Title: Rattus norvegicus Wwc1, WW and C2 domain containing 1

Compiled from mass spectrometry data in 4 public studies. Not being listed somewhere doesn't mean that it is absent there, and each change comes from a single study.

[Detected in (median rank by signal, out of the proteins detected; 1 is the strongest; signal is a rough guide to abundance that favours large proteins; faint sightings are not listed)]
* INS-1E cells | #3800 of 10000 (1 study)
* frontal cortex | #4000 of 6700 (1 study)
* hippocampus | #4900 of 8500 (2 studies, 4600 to 5200)

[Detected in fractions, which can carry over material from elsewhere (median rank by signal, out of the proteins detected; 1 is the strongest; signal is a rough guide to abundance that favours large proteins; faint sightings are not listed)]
* INS-1E cells, cytoplasm | #1700 of 6800 (1 study)

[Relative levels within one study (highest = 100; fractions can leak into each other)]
* fractions of INS-1E cells: cytoplasm 100, whole 30, nucleus 30, membranes 8

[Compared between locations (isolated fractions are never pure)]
* cytoplasm vs total lysate [Rattus norvegicus INS-1E cells]: 2.5x higher (n=3)
* membrane fraction vs total lysate [Rattus norvegicus INS-1E cells]: 4.5x lower (n=3)